# Os10g0470900 protein (LOC_Os10g33230), Oryza sativa

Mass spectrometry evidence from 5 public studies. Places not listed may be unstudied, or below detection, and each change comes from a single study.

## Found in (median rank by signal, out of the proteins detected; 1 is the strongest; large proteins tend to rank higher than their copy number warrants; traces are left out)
  leaf [#570 of 2900 (3 studies, 460 to 3700)]
  shoot (Oryza sativa with Rhizoctonia solani) [#1100 of 4300 (1 study)]
  shoot [#1100 of 4300 (1 study)]
  leaf (Oryza sativa with Magnaporthe oryzae) [#1000 of 2300 (1 study)]
  anther [#1300 of 2000 (1 study)]